# glmS – Glutamine--fructose-6-phosphate aminotransferase [isomerizing], Pseudomonas putida [Q88BX8]

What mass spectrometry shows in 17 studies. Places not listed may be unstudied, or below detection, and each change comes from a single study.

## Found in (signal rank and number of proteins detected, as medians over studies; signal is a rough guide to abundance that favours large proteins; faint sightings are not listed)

cultured cells: rank 650 of 2000 (16 studies, middle half 500 to 700)

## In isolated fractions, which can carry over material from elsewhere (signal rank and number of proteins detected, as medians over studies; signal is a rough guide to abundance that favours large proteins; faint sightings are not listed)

cultured cells, membranes: rank 210 of 2400 (1 study)

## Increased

engineered Pseudomonas putida KT2440 strain grown in M9 minimal medium; p-coumarate added to D-alanine and L-malate vs D-alanine and L-malate alone: 1.7× (n=3)
Pseudomonas putida KT2440 CRISPRi strains engineered for isoprenol production; CRISPRi PP_0751+PP_4192 vs control strain: 1.7× (n=3)

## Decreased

engineered Pseudomonas putida KT2440 strain 2162 cells; gacA deletion vs parent strain: 1.9× (n=4)
Pseudomonas putida KT2440 engineered strain 2595; 48 h vs 8 h in tubes: 1.6× (n=3)